# PC 20:4_20:5

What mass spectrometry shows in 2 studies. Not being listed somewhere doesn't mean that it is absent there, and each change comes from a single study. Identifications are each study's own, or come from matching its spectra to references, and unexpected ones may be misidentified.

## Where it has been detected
• liver (Mus musculus)	1 study
• optic chiasm (Xenopus laevis)	1 study
• optic tectum (Xenopus laevis)	1 study

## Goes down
• liver of 8-10 week old male C57BL/6J mice; Fads2 knockout vs wild type: 1.9× (n=3)